## Muellerian-inhibiting factor (AMH), Sus scrofa

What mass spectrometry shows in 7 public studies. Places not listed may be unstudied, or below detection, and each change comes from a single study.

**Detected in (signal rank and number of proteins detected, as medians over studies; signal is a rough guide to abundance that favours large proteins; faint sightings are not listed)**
* liver	rank 1200 of 5600 (1 study)
* IPEC-J2 cells (Sus scrofa with Salmonella enterica)	rank 860 of 2100 (1 study)
* IPEC-J2 cells	rank 980 of 2000 (1 study)
* cecum	rank 1300 of 3500 (1 study)
* lung	rank 1800 of 4600 (1 study)
* endometrium	rank 1900 of 5100 (1 study)
* duodenum	rank 1800 of 3500 (1 study)
* kidney	rank 1800 of 3300 (1 study)
* stomach pylorus	rank 1800 of 3000 (1 study)
* proximal colon	rank 2000 of 3500 (1 study)
* jejunum	rank 2000 of 3500 (1 study)
* ileum	rank 2000 of 3300 (1 study)

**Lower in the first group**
* 360 days vs 60 days of age, in backfat of Ningxiang barrow pigs: 1.3x (n=3)